# FA 32:1

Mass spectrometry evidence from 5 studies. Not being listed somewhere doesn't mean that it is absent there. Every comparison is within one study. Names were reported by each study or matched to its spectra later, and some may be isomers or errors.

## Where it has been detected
  ear skin (Mus musculus) [2 studies]
  bulb (Allium sativum) [1 study]
  fruit (Fragaria x ananassa) [1 study]
  feces (Homo sapiens) [1 study]
  leaf (Lactuca sativa) [1 study]
  fruit (Malus domestica) [1 study]
  adrenal gland (Mus musculus) [1 study]
  brown adipose tissue (Mus musculus) [1 study]
  small intestine (Mus musculus) [1 study]
  epididymal adipose tissue (Mus musculus) [1 study]
  leaf (Ocimum basilicum) [1 study]

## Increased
  ear skin of mice at 10 weeks of age; Spade vs wild type at 10 weeks: 1.9× (n=3)